## Daphnia magna APZ42_024905 (GTP:AMP phosphotransferase, mitochondrial)

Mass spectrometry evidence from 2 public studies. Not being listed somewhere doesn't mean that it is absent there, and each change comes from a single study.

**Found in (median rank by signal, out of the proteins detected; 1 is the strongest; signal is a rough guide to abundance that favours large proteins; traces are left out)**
* whole body — no. 420 of 4400 (1 study)
* whole organism — no. 560 of 2300 (1 study)
* gut — no. 2700 of 5000 (1 study)